== PF3D7_1447000 (40S ribosomal protein S5) in Plasmodium falciparum ==

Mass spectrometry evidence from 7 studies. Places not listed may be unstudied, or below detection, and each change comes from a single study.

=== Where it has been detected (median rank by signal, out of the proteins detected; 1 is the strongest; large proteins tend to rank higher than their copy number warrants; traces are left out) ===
* gametocytes — no. 54 of 4300 (1 study)
* cultured cells — no. 71 of 3500 (3 studies, 50 to 120)
* asexual blood stage (Plasmodium falciparum with Homo sapiens) — no. 100 of 5900 (1 study)
* stage V gametocytes — no. 190 of 2300 (1 study)
* cultured cells (Plasmodium falciparum with Homo sapiens) — no. 270 of 2500 (1 study)

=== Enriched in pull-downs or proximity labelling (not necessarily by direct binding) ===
* streptavidin pull-downs from Plasmodium falciparum NF54 gametocytes | Md1-TurboID with biotin vs untagged wild type | 4.2× (n=3)